## Xenopus laevis 75 kDa glucose-regulated protein (hspa9.S)

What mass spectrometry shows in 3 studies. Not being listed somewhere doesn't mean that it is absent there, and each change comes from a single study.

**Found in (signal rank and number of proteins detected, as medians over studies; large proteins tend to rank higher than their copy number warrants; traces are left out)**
* animal cap blastomeres | #110 of 740 (1 study)
* D11 blastomere | #210 of 430 (1 study)
* oocytes | #750 of 5100 (1 study)

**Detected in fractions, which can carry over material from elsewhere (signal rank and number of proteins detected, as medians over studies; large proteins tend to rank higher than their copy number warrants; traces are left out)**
* D11 blastomere, aspirated subcellular portion | #180 of 1200 (1 study)